Caenorhabditis elegans Elongation factor 2 (eef-2) [P29691]

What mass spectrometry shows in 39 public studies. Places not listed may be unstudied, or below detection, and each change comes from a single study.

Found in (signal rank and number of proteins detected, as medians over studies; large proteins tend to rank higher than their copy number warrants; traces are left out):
- larva; rank 2 of 3300 (1 study)
- gonad; rank 3 of 2500 (1 study)
- dauer larva; rank 5 of 3100 (1 study)
- whole animal; rank 6 of 4300 (5 studies, 3 to 91)
- young adult; rank 5 of 3000 (4 studies, 3 to 6)
- L4 larva; rank 7 of 3800 (2 studies, 4 to 10)
- whole body; rank 8 of 4700 (11 studies, middle half 6 to 15)
- embryo; rank 8 of 1900 (1 study)
- intestine; rank 12 of 2100 (1 study)
- germline; rank 7 of 720 (1 study)
- gravid adult; rank 21 of 3400 (1 study)
- whole organism; rank 27 of 3800 (7 studies, 5 to 74)
- whole body (Caenorhabditis elegans with Salmonella enterica); rank 10 of 320 (1 study)
- whole worm; rank 24 of 1400 (1 study)
- adult worm; rank 54 of 2100 (1 study)

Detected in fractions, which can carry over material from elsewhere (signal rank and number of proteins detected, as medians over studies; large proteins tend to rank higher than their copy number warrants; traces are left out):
- whole animal, insoluble fraction; rank 8 of 3900 (1 study)
- larva, soluble fraction; rank 4 of 790 (1 study)
- whole-animal lysate, soluble fraction; rank 10 of 4000 (1 study)
- whole-animal lysate, insoluble fraction; rank 23 of 2700 (1 study)
- L4 larva, mitochondria; rank 71 of 5900 (1 study)
- whole animal, polysomes; rank 65 of 2900 (1 study)

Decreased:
- insoluble protein aggregates from Caenorhabditis elegans; day 6 vs day 0, wild type: 1.8x (n=3)
- whole adult C. elegans worms; daf-2(e1370) vs wild type, both at day 15 of adulthood: 1.9x (n=4)
- whole adult Caenorhabditis elegans worms fed E. coli HT115; adult day 12 vs adult day 2, both control RNAi: 1.5x (n=5)

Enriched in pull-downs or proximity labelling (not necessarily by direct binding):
- biotinylated DNA pull-downs from nuclear-enriched extracts of gravid adult Caenorhabditis elegans; telomeric DNA (TTAGGC)n pull-down vs control DNA (AGGTCA)n pull-down: 2.3x (n=8, technical repeats)
- anti-GFP pull-downs from adult Caenorhabditis elegans; ATG-18::GFP pull-down in wild-type vs N2 without GFP: 2.5x (n=3)

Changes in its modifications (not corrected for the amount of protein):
- K506 ubiquitination (diGly remnant on lysine) (P29691): whole day-5 adult Caenorhabditis elegans worms; rpn-6 RNAi vs empty-vector RNAi: 2.5x higher (n=3)